**pqbp-1.1 PQBP1 (Polyglutamine tract-binding neurodegeneration protein) homolog in Caenorhabditis elegans**

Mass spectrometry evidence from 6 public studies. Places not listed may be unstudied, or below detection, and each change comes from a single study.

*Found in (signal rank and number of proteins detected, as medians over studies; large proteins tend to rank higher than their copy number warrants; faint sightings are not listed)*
* young adult | rank 2300 of 5400 (1 study)
* whole animal | rank 2800 of 4300 (1 study)
* whole organism | rank 3300 of 5200 (2 studies, 3100 to 3600)

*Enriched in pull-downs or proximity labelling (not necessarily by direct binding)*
* GFP-CMTR-1 pull-down vs control beads [anti-GFP nanobody pull-downs from embryo extracts of C. elegans expressing GFP-3xFLAG-CMTR-1]: 2.8× (n=4)
* DAF-16::TurboID pull-down in daf-2(e1370) vs control line pull-down [streptavidin pull-downs of biotinylated proteins from whole Caenorhabditis elegans animals]: quantified only in DAF-16 daf-2 (n=3)